Drosophila melanogaster mRpS26, Small ribosomal subunit protein mS26

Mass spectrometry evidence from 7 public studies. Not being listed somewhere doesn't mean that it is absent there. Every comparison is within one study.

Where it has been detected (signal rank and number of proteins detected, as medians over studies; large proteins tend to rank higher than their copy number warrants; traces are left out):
• flight muscle; rank 580 of 2200 (1 study)
• whole body; rank 1800 of 4900 (2 studies, 1300 to 2200)
• head; rank 2600 of 5800 (2 studies, 1900 to 3400)
• testis; rank 2900 of 5700 (1 study)
• prepupa; rank 3600 of 6900 (1 study)

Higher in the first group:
• heterozygous dilp1 mutation vs mtDNA mutator alone [whole third instar Drosophila melanogaster larvae]: 1.7× (n=4)